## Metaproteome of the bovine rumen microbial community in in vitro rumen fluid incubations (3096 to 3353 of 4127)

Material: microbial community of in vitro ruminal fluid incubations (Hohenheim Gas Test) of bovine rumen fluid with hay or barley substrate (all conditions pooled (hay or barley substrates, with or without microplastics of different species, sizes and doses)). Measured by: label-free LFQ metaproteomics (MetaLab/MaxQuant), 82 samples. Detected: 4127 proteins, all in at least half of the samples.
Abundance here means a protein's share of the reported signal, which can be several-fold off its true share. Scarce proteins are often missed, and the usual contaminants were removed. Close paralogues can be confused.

3096. MGYG000292132_00268 50S ribosomal protein L7/L12 [36 ppm, seen in 48 of 82]
3097. MGYG000291563_02293 Pyruvate:ferredoxin oxidoreductase [36 ppm, seen in 56 of 82]
3098. MGYG000291850_01713 Aldehyde-alcohol dehydrogenase [36 ppm, seen in 67 of 82]
3099. MGYG000290016_01474 NADH-quinone oxidoreductase subunit C/D [36 ppm, seen in 54 of 82]
3100. MGYG000290040_00316 hypothetical protein [36 ppm, seen in 45 of 82]
3101. MGYG000293438_01616 hypothetical protein [36 ppm, seen in 59 of 82]
3102. MGYG000291447_00055 hypothetical protein [36 ppm, seen in 55 of 82]
3103. MGYG000290562_02098 hypothetical protein [36 ppm, seen in 44 of 82]
3104. MGYG000290312_00125 Polyribonucleotide nucleotidyltransferase [36 ppm, seen in 63 of 82]
3105. MGYG000293812_02404 TonB-dependent receptor P3 [36 ppm, seen in 46 of 82]
3106. MGYG000291171_03031 hypothetical protein [36 ppm, seen in 41 of 82]
3107. MGYG000290919_00237 Enolase [36 ppm, seen in 47 of 82]
3108. MGYG000295482_01052 Glyceraldehyde-3-phosphate dehydrogenase [35 ppm, seen in 59 of 82]
3109. MGYG000292464_02673 hypothetical protein [35 ppm, seen in 66 of 82]
3110. MGYG000294399_00416 Caffeyl-CoA reductase-Etf complex subunit CarD [35 ppm, seen in 47 of 82]
3111. MGYG000291279_00918 hypothetical protein [35 ppm, seen in 71 of 82]
3112. MGYG000292495_01695 Dipeptide-binding protein DppE [35 ppm, seen in 45 of 82]
3113. MGYG000290603_00258 Outer membrane protein 40 [35 ppm, seen in 61 of 82]
3114. MGYG000295243_00760 Leucine-, isoleucine-, valine-, threonine-, and alanine-binding protein [35 ppm, seen in 64 of 82]
3115. MGYG000294689_00210 TonB-dependent receptor P26 [35 ppm, seen in 48 of 82]
3116. MGYG000291999_00444 Chaperone SurA [35 ppm, seen in 54 of 82]
3117. MGYG000291556_02318 Phosphoenolpyruvate carboxykinase [35 ppm, seen in 43 of 82]
3118. MGYG000290420_00917 50S ribosomal protein L4 [35 ppm, seen in 50 of 82]
3119. MGYG000294734_01646 TonB-dependent receptor SusC [35 ppm, seen in 42 of 82]
3120. MGYG000292343_02315 hypothetical protein [35 ppm, seen in 71 of 82]
3121. MGYG000294943_00927 Outer membrane protein assembly factor BamA [35 ppm, seen in 50 of 82]
3122. MGYG000295014_02093 3-phenylpropionate-dihydrodiol/cinnamic acid-dihydrodiol dehydrogenase [35 ppm, seen in 68 of 82]
3123. MGYG000294097_00690 Elongation factor Tu-B [35 ppm, seen in 75 of 82]
3124. MGYG000294279_01281 Aldehyde-alcohol dehydrogenase [35 ppm, seen in 50 of 82]
3125. MGYG000291090_01197 30S ribosomal protein S9 [35 ppm, seen in 61 of 82]
3126. MGYG000294065_01142 Sulfite reductase, dissimilatory-type subunit gamma [35 ppm, seen in 57 of 82]
3127. MGYG000294761_01799 hypothetical protein [35 ppm, seen in 58 of 82]
3128. MGYG000291427_02064 putative FKBP-type peptidyl-prolyl cis-trans isomerase FkpA [35 ppm, seen in 72 of 82]
3129. MGYG000290079_00213 NADP-reducing hydrogenase subunit HndD [35 ppm, seen in 43 of 82]
3130. MGYG000294202_00883 ABC transporter periplasmic-binding protein YtfQ [35 ppm, seen in 50 of 82]
3131. MGYG000290306_00492 hypothetical protein [35 ppm, seen in 53 of 82]
3132. MGYG000292726_00395 TonB-dependent receptor P3 [35 ppm, seen in 64 of 82]
3133. MGYG000290103_02204 Flagellar filament outer layer protein [35 ppm, seen in 47 of 82]
3134. MGYG000290092_01155 Ribonuclease Y [35 ppm, seen in 47 of 82]
3135. MGYG000294875_01086 DNA-binding protein HU-beta [35 ppm, seen in 52 of 82]
3136. MGYG000291127_01398 30S ribosomal protein S8 [34 ppm, seen in 50 of 82]
3137. MGYG000293345_01174 hypothetical protein [34 ppm, seen in 45 of 82]
3138. MGYG000293670_01819 Xylulose kinase [34 ppm, seen in 49 of 82]
3139. MGYG000290932_00158 hypothetical protein [34 ppm, seen in 53 of 82]
3140. MGYG000290980_00520 Pyrophosphate--fructose 6-phosphate 1-phosphotransferase [34 ppm, seen in 55 of 82]
3141. MGYG000293215_01878 Starch-binding protein SusD [34 ppm, seen in 55 of 82]
3142. MGYG000295133_00373 30S ribosomal protein S1 [34 ppm, seen in 51 of 82]
3143. MGYG000292714_01620 Tol-Pal system protein TolQ [34 ppm, seen in 74 of 82]
3144. MGYG000295002_00489 hypothetical protein [34 ppm, seen in 72 of 82]
3145. MGYG000293189_01572 Pyruvate, phosphate dikinase [34 ppm, seen in 41 of 82]
3146. MGYG000290451_00945 TonB-dependent receptor P3 [34 ppm, seen in 45 of 82]
3147. MGYG000292874_00234 Peptidoglycan-associated lipoprotein [34 ppm, seen in 41 of 82]
3148. MGYG000292318_01516 Caffeyl-CoA reductase-Etf complex subunit CarD [34 ppm, seen in 58 of 82]
3149. MGYG000294831_03391 hypothetical protein [34 ppm, seen in 58 of 82]
3150. MGYG000292164_00848 hypothetical protein [34 ppm, seen in 65 of 82]
3151. MGYG000291373_00207 Formate acetyltransferase [34 ppm, seen in 50 of 82]
3152. MGYG000293354_00625 DNA-directed RNA polymerase subunit beta [34 ppm, seen in 66 of 82]
3153. MGYG000292965_01610 30S ribosomal protein S2 [34 ppm, seen in 55 of 82]
3154. MGYG000291829_01323 Meso-diaminopimelate D-dehydrogenase [34 ppm, seen in 58 of 82]
3155. MGYG000290604_00895 TonB-dependent receptor P3 [34 ppm, seen in 44 of 82]
3156. MGYG000293760_00240 hypothetical protein [34 ppm, seen in 59 of 82]
3157. MGYG000295214_01001 ATP synthase gamma chain, sodium ion specific [34 ppm, seen in 59 of 82]
3158. MGYG000292895_01293 Phenylacetate-coenzyme A ligase [34 ppm, seen in 49 of 82]
3159. MGYG000291089_01442 hypothetical protein [34 ppm, seen in 55 of 82]
3160. MGYG000290772_01701 hypothetical protein [34 ppm, seen in 47 of 82]
3161. MGYG000290528_01338 Chemotaxis protein CheA [34 ppm, seen in 49 of 82]
3162. MGYG000290837_01159 hypothetical protein [34 ppm, seen in 42 of 82]
3163. MGYG000294331_02007 50S ribosomal protein L6 [34 ppm, seen in 62 of 82]
3164. MGYG000290240_00549 hypothetical protein [34 ppm, seen in 48 of 82]
3165. MGYG000295517_01731 hypothetical protein [34 ppm, seen in 49 of 82]
3166. MGYG000291624_01584 General stress protein CTC [34 ppm, seen in 58 of 82]
3167. MGYG000291607_01776 hypothetical protein [34 ppm, seen in 59 of 82]
3168. MGYG000292032_00308 Flagellar filament 30.7 kDa core protein [34 ppm, seen in 49 of 82]
3169. MGYG000293229_01776 Bifunctional PGK/TIM [34 ppm, seen in 45 of 82]
3170. MGYG000295286_00327 hypothetical protein [34 ppm, seen in 45 of 82]
3171. MGYG000291243_00331 TonB-dependent receptor SusC [34 ppm, seen in 56 of 82]
3172. MGYG000293007_01821 Sensory/regulatory protein RpfC [34 ppm, seen in 71 of 82]
3173. MGYG000292447_00424 TonB-dependent receptor P3 [34 ppm, seen in 50 of 82]
3174. MGYG000293751_00180 Glyceraldehyde-3-phosphate dehydrogenase [34 ppm, seen in 48 of 82]
3175. MGYG000295526_00247 Phosphoenolpyruvate carboxykinase (ATP) [34 ppm, seen in 41 of 82]
3176. MGYG000292041_00441 hypothetical protein [34 ppm, seen in 66 of 82]
3177. MGYG000294428_00924 3-oxoacyl-[acyl-carrier-protein] reductase FabG [34 ppm, seen in 41 of 82]
3178. MGYG000291109_00575 hypothetical protein [33 ppm, seen in 48 of 82]
3179. MGYG000291508_00543 Pyruvate:ferredoxin oxidoreductase [33 ppm, seen in 43 of 82]
3180. MGYG000290646_02816 50S ribosomal protein L18 [33 ppm, seen in 53 of 82]
3181. MGYG000290593_01440 hypothetical protein [33 ppm, seen in 62 of 82]
3182. MGYG000295109_00549 hypothetical protein [33 ppm, seen in 47 of 82]
3183. MGYG000291574_03289 Lipoprotein LipO [33 ppm, seen in 50 of 82]
3184. MGYG000293002_00689 TonB-dependent receptor P26 [33 ppm, seen in 78 of 82]
3185. MGYG000292407_00617 hypothetical protein [33 ppm, seen in 43 of 82]
3186. MGYG000292464_02511 50S ribosomal protein L1 [33 ppm, seen in 45 of 82]
3187. MGYG000292528_02418 hypothetical protein [33 ppm, seen in 42 of 82]
3188. MGYG000294711_00050 Hercynine oxygenase [33 ppm, seen in 41 of 82]
3189. MGYG000294302_00915 Elongation factor Tu [33 ppm, seen in 51 of 82]
3190. MGYG000291721_01139 4-deoxy-L-threo-5-hexosulose-uronate ketol-isomerase [33 ppm, seen in 54 of 82]
3191. MGYG000293378_00078 Serine hydroxymethyltransferase [33 ppm, seen in 45 of 82]
3192. MGYG000293162_02231 hypothetical protein [33 ppm, seen in 51 of 82]
3193. MGYG000295379_02678 hypothetical protein [33 ppm, seen in 59 of 82]
3194. MGYG000292752_01647 Phosphate acetyltransferase [33 ppm, seen in 65 of 82]
3195. MGYG000295196_00212 hypothetical protein [33 ppm, seen in 57 of 82]
3196. MGYG000293448_02739 30S ribosomal protein S7 [33 ppm, seen in 43 of 82]
3197. MGYG000294738_01034 30S ribosomal protein S7 [33 ppm, seen in 47 of 82]
3198. MGYG000291999_00220 RNA polymerase-binding transcription factor DksA [33 ppm, seen in 54 of 82]
3199. MGYG000291096_00203 hypothetical protein [33 ppm, seen in 53 of 82]
3200. MGYG000291769_01451 hypothetical protein [33 ppm, seen in 56 of 82]
3201. MGYG000294185_01579 hypothetical protein [33 ppm, seen in 42 of 82]
3202. MGYG000290782_00986 hypothetical protein [33 ppm, seen in 69 of 82]
3203. MGYG000292097_01347 TonB-dependent receptor P3 [33 ppm, seen in 55 of 82]
3204. MGYG000292060_00232 Multiple sugar-binding periplasmic receptor ChvE [33 ppm, seen in 49 of 82]
3205. MGYG000291126_01287 hypothetical protein [33 ppm, seen in 81 of 82]
3206. MGYG000293408_01362 Phosphoserine aminotransferase [33 ppm, seen in 68 of 82]
3207. MGYG000294999_00961 TonB-dependent receptor P26 [33 ppm, seen in 46 of 82]
3208. MGYG000293042_01430 Cell division protein FtsA [33 ppm, seen in 79 of 82]
3209. MGYG000292277_00577 50S ribosomal protein L3 [33 ppm, seen in 45 of 82]
3210. MGYG000294670_00339 hypothetical protein [33 ppm, seen in 44 of 82]
3211. MGYG000293750_01625 hypothetical protein [33 ppm, seen in 42 of 82]
3212. MGYG000290256_01385 hypothetical protein [33 ppm, seen in 62 of 82]
3213. MGYG000291788_01188 hypothetical protein [33 ppm, seen in 42 of 82]
3214. MGYG000290488_01441 Phosphoribosylaminoimidazole-succinocarboxamide synthase [33 ppm, seen in 42 of 82]
3215. MGYG000294500_02026 Cinnamate reductase [33 ppm, seen in 44 of 82]
3216. MGYG000291839_00164 hypothetical protein [32 ppm, seen in 67 of 82]
3217. MGYG000290182_00656 Methylmalonyl-CoA mutase [32 ppm, seen in 60 of 82]
3218. MGYG000295232_01303 DNA-directed RNA polymerase subunit beta [32 ppm, seen in 59 of 82]
3219. MGYG000293049_00101 2,3-diketo-L-gulonate-binding periplasmic protein YiaO [32 ppm, seen in 65 of 82]
3220. MGYG000292984_01564 50S ribosomal protein L21 [32 ppm, seen in 52 of 82]
3221. MGYG000294490_01485 hypothetical protein [32 ppm, seen in 61 of 82]
3222. MGYG000294711_01583 ATP synthase subunit b [32 ppm, seen in 47 of 82]
3223. MGYG000292142_00299 Elongation factor P [32 ppm, seen in 45 of 82]
3224. MGYG000293549_00734 Acryloyl-CoA reductase electron transfer subunit beta [32 ppm, seen in 48 of 82]
3225. MGYG000293505_00897 Pyruvate, phosphate dikinase [32 ppm, seen in 55 of 82]
3226. MGYG000295130_00658 putative protein [32 ppm, seen in 61 of 82]
3227. MGYG000290570_00767 Rubrerythrin-1 [32 ppm, seen in 43 of 82]
3228. MGYG000293870_01394 hypothetical protein [32 ppm, seen in 49 of 82]
3229. MGYG000291087_01596 putative protein [32 ppm, seen in 60 of 82]
3230. MGYG000293448_02753 50S ribosomal protein L5 [32 ppm, seen in 42 of 82]
3231. MGYG000291375_01298 hypothetical protein [32 ppm, seen in 47 of 82]
3232. MGYG000294360_01220 Acetyl-CoA acetyltransferase [32 ppm, seen in 47 of 82]
3233. MGYG000292438_01649 Outer membrane protein A [32 ppm, seen in 48 of 82]
3234. MGYG000294597_00780 Kynurenine formamidase [32 ppm, seen in 61 of 82]
3235. MGYG000294159_01008 hypothetical protein [32 ppm, seen in 42 of 82]
3236. MGYG000293122_01052 Pyruvate, phosphate dikinase [32 ppm, seen in 55 of 82]
3237. MGYG000292727_01881 Glyceraldehyde-3-phosphate dehydrogenase [32 ppm, seen in 62 of 82]
3238. MGYG000291839_02070 hypothetical protein [32 ppm, seen in 48 of 82]
3239. MGYG000292879_02083 Protein translocase subunit SecDF [32 ppm, seen in 63 of 82]
3240. MGYG000292656_00600 Oligosaccharides import ATP-binding protein MsmX [32 ppm, seen in 53 of 82]
3241. MGYG000295131_01882 30S ribosomal protein S1 [32 ppm, seen in 45 of 82]
3242. MGYG000293561_01457 Pyruvate:ferredoxin oxidoreductase [32 ppm, seen in 42 of 82]
3243. MGYG000291461_00609 Oligopeptide transport ATP-binding protein OppF [32 ppm, seen in 54 of 82]
3244. MGYG000291689_02671 Protein translocase subunit SecD [32 ppm, seen in 43 of 82]
3245. MGYG000294001_00233 L-lysine 2,3-aminomutase [31 ppm, seen in 69 of 82]
3246. MGYG000294705_01420 Cell division protein FtsZ [31 ppm, seen in 65 of 82]
3247. MGYG000290191_00436 Beta sliding clamp [31 ppm, seen in 55 of 82]
3248. MGYG000290816_01481 Aspartate carbamoyltransferase regulatory chain [31 ppm, seen in 52 of 82]
3249. MGYG000291975_01280 Pyruvate, phosphate dikinase [31 ppm, seen in 44 of 82]
3250. MGYG000295298_00789 hypothetical protein [31 ppm, seen in 53 of 82]
3251. MGYG000290436_00358 Succinate--CoA ligase [31 ppm, seen in 53 of 82]
3252. MGYG000294105_01951 putative ABC transporter ATP-binding protein YknY [31 ppm, seen in 62 of 82]
3253. MGYG000295184_02001 NAD-specific glutamate dehydrogenase [31 ppm, seen in 42 of 82]
3254. MGYG000293496_00409 Elongation factor Tu [31 ppm, seen in 58 of 82]
3255. MGYG000290081_02165 Phosphate acetyltransferase [31 ppm, seen in 59 of 82]
3256. MGYG000290124_01440 hypothetical protein [31 ppm, seen in 49 of 82]
3257. MGYG000290667_00840 Alanine dehydrogenase 2 [31 ppm, seen in 48 of 82]
3258. MGYG000291305_00291 hypothetical protein [31 ppm, seen in 70 of 82]
3259. MGYG000294202_00739 Glyceraldehyde-3-phosphate dehydrogenase [31 ppm, seen in 64 of 82]
3260. MGYG000291897_00093 Pyrophosphate--fructose 6-phosphate 1-phosphotransferase [31 ppm, seen in 50 of 82]
3261. MGYG000292658_00221 TonB-dependent receptor SusC [31 ppm, seen in 59 of 82]
3262. MGYG000295325_01642 TonB-dependent receptor SusC [31 ppm, seen in 51 of 82]
3263. MGYG000291045_00820 Tol-Pal system protein TolQ [31 ppm, seen in 52 of 82]
3264. MGYG000294257_00356 SusD-like protein P2 [31 ppm, seen in 46 of 82]
3265. MGYG000291554_00247 Protein translocase subunit SecA [31 ppm, seen in 41 of 82]
3266. MGYG000292305_00529 hypothetical protein [31 ppm, seen in 62 of 82]
3267. MGYG000293855_02094 Carbamoyl-phosphate synthase large chain [31 ppm, seen in 69 of 82]
3268. MGYG000291038_01171 hypothetical protein [31 ppm, seen in 64 of 82]
3269. MGYG000293842_02110 Chaperone protein HtpG [31 ppm, seen in 54 of 82]
3270. MGYG000295473_01049 DNA-binding protein HU [31 ppm, seen in 44 of 82]
3271. MGYG000292936_00953 50S ribosomal protein L23 [31 ppm, seen in 49 of 82]
3272. MGYG000292940_00923 Glutamine synthetase [31 ppm, seen in 45 of 82]
3273. MGYG000295234_01319 50S ribosomal protein L17 [31 ppm, seen in 67 of 82]
3274. MGYG000290986_00114 Citrate lyase alpha chain [31 ppm, seen in 44 of 82]
3275. MGYG000295004_01942 TonB-dependent receptor SusC [31 ppm, seen in 44 of 82]
3276. MGYG000293842_01729 Leucine--tRNA ligase [31 ppm, seen in 50 of 82]
3277. MGYG000294108_01144 hypothetical protein [31 ppm, seen in 76 of 82]
3278. MGYG000293567_01583 Histidinol-phosphate aminotransferase [31 ppm, seen in 43 of 82]
3279. MGYG000291109_00544 Elongation factor Tu 1 [31 ppm, seen in 56 of 82]
3280. MGYG000295563_00053 DNA-directed RNA polymerase subunit beta [30 ppm, seen in 41 of 82]
3281. MGYG000290574_01980 Na(+)-translocating NADH-quinone reductase subunit F [30 ppm, seen in 43 of 82]
3282. MGYG000292895_00075 S-adenosylmethionine:tRNA ribosyltransferase-isomerase [30 ppm, seen in 53 of 82]
3283. MGYG000291036_00899 30S ribosomal protein S2 [30 ppm, seen in 46 of 82]
3284. MGYG000290789_00241 Aldehyde-alcohol dehydrogenase [30 ppm, seen in 55 of 82]
3285. MGYG000294679_00132 Alanine--tRNA ligase [30 ppm, seen in 45 of 82]
3286. MGYG000295140_01023 2-amino-3-ketobutyrate coenzyme A ligase [30 ppm, seen in 42 of 82]
3287. MGYG000291278_00065 hypothetical protein [30 ppm, seen in 44 of 82]
3288. MGYG000291574_02126 30S ribosomal protein S8 [30 ppm, seen in 44 of 82]
3289. MGYG000295114_02067 Aspartate ammonia-lyase [30 ppm, seen in 76 of 82]
3290. MGYG000295262_02784 30S ribosomal protein S18 [30 ppm, seen in 67 of 82]
3291. MGYG000294185_02236 hypothetical protein [30 ppm, seen in 54 of 82]
3292. MGYG000294041_01574 50S ribosomal protein L3 [30 ppm, seen in 50 of 82]
3293. MGYG000293864_02019 Pyruvate, phosphate dikinase [30 ppm, seen in 51 of 82]
3294. MGYG000293007_01225 hypothetical protein [30 ppm, seen in 70 of 82]
3295. MGYG000293998_02191 TonB-dependent receptor P26 [30 ppm, seen in 44 of 82]
3296. MGYG000294606_01788 hypothetical protein [30 ppm, seen in 42 of 82]
3297. MGYG000290570_00877 DNA-directed RNA polymerase subunit beta [30 ppm, seen in 55 of 82]
3298. MGYG000291628_00234 DNA-directed RNA polymerase subunit alpha [30 ppm, seen in 51 of 82]
3299. MGYG000293877_00799 Aspartate--tRNA(Asp/Asn) ligase [30 ppm, seen in 49 of 82]
3300. MGYG000294278_00235 hypothetical protein [30 ppm, seen in 41 of 82]
3301. MGYG000293557_02197 Multiple sugar-binding periplasmic receptor ChvE [30 ppm, seen in 46 of 82]
3302. MGYG000290790_01658 Glutamine--fructose-6-phosphate aminotransferase [isomerizing] [30 ppm, seen in 47 of 82]
3303. MGYG000294426_00618 NADP-dependent isopropanol dehydrogenase [30 ppm, seen in 70 of 82]
3304. MGYG000293960_02411 Anaerobic ribonucleoside-triphosphate reductase [30 ppm, seen in 43 of 82]
3305. MGYG000295356_02779 Elongation factor G [30 ppm, seen in 63 of 82]
3306. MGYG000292129_01865 Adenosylhomocysteinase [30 ppm, seen in 73 of 82]
3307. MGYG000291521_01347 2-oxoglutarate oxidoreductase subunit KorA [30 ppm, seen in 55 of 82]
3308. MGYG000294909_01811 Acyl carrier protein [30 ppm, seen in 51 of 82]
3309. MGYG000290924_01764 putative protein [30 ppm, seen in 59 of 82]
3310. MGYG000290967_01168 Elongation factor Ts, mitochondrial [30 ppm, seen in 69 of 82]
3311. MGYG000293500_00385 30S ribosomal protein S9 [30 ppm, seen in 48 of 82]
3312. MGYG000294064_00557 60 kDa chaperonin [30 ppm, seen in 46 of 82]
3313. MGYG000294105_00021 hypothetical protein [30 ppm, seen in 49 of 82]
3314. MGYG000294202_02287 Fructose-bisphosphate aldolase [30 ppm, seen in 43 of 82]
3315. MGYG000292357_00888 Mannonate dehydratase [30 ppm, seen in 41 of 82]
3316. MGYG000295005_00776 Multiple sugar-binding periplasmic receptor ChvE [30 ppm, seen in 45 of 82]
3317. MGYG000290604_02419 hypothetical protein [30 ppm, seen in 54 of 82]
3318. MGYG000292912_02538 ATP synthase subunit beta [30 ppm, seen in 62 of 82]
3319. MGYG000295144_00730 Phosphoglycerate kinase [30 ppm, seen in 46 of 82]
3320. MGYG000292401_00182 NAD-specific glutamate dehydrogenase [29 ppm, seen in 49 of 82]
3321. MGYG000291447_01659 50S ribosomal protein L18 [29 ppm, seen in 53 of 82]
3322. MGYG000295510_01701 hypothetical protein [29 ppm, seen in 45 of 82]
3323. MGYG000294774_00534 hypothetical protein [29 ppm, seen in 57 of 82]
3324. MGYG000291574_01557 hypothetical protein [29 ppm, seen in 45 of 82]
3325. MGYG000294145_00232 putative FAD-linked oxidoreductase [29 ppm, seen in 45 of 82]
3326. MGYG000294385_00848 Transcription termination/antitermination protein NusA [29 ppm, seen in 73 of 82]
3327. MGYG000294551_00009 Fructose-bisphosphate aldolase [29 ppm, seen in 43 of 82]
3328. MGYG000294410_01272 Type IV pilus biogenesis and competence protein PilQ [29 ppm, seen in 43 of 82]
3329. MGYG000294647_02052 Glutaconyl-CoA decarboxylase subunit beta [29 ppm, seen in 74 of 82]
3330. MGYG000293741_00984 Pyruvate:ferredoxin oxidoreductase [29 ppm, seen in 56 of 82]
3331. MGYG000290040_00028 hypothetical protein [29 ppm, seen in 51 of 82]
3332. MGYG000291323_01216 Pyruvate:ferredoxin oxidoreductase [29 ppm, seen in 42 of 82]
3333. MGYG000294219_00864 Methylcorrinoid:tetrahydrofolate methyltransferase [29 ppm, seen in 53 of 82]
3334. MGYG000290139_00624 TonB-dependent receptor SusC [29 ppm, seen in 58 of 82]
3335. MGYG000293508_01225 Tryptophan synthase beta chain [29 ppm, seen in 47 of 82]
3336. MGYG000291461_00728 50S ribosomal protein L3 [29 ppm, seen in 58 of 82]
3337. MGYG000293316_01394 DNA-directed RNA polymerase subunit beta [29 ppm, seen in 59 of 82]
3338. MGYG000290580_02867 hypothetical protein [29 ppm, seen in 73 of 82]
3339. MGYG000290479_00942 Translation initiation factor IF-2 [29 ppm, seen in 59 of 82]
3340. MGYG000292383_01598 hypothetical protein [29 ppm, seen in 45 of 82]
3341. MGYG000293911_00887 Glyceraldehyde-3-phosphate dehydrogenase [29 ppm, seen in 45 of 82]
3342. MGYG000290609_01516 Protein FixB [29 ppm, seen in 57 of 82]
3343. MGYG000294758_00485 Rubrerythrin [29 ppm, seen in 46 of 82]
3344. MGYG000293005_00016 hypothetical protein [29 ppm, seen in 46 of 82]
3345. MGYG000294344_00733 50S ribosomal protein L16 [29 ppm, seen in 49 of 82]
3346. MGYG000290966_00124 Pyrophosphate--fructose 6-phosphate 1-phosphotransferase [29 ppm, seen in 63 of 82]
3347. MGYG000291846_00590 Aldehyde oxidoreductase [29 ppm, seen in 49 of 82]
3348. MGYG000295525_00646 Branched-chain-amino-acid aminotransferase [29 ppm, seen in 43 of 82]
3349. MGYG000295109_00383 50S ribosomal protein L1 [29 ppm, seen in 51 of 82]
3350. MGYG000295379_02529 Glutamate--tRNA ligase [29 ppm, seen in 57 of 82]
3351. MGYG000294530_01365 Ketol-acid reductoisomerase (NADP(+)) [29 ppm, seen in 52 of 82]
3352. MGYG000290031_02490 TonB-dependent receptor P3 [29 ppm, seen in 46 of 82]
3353. MGYG000292424_01891 NAD-reducing hydrogenase HoxS subunit beta [29 ppm, seen in 71 of 82]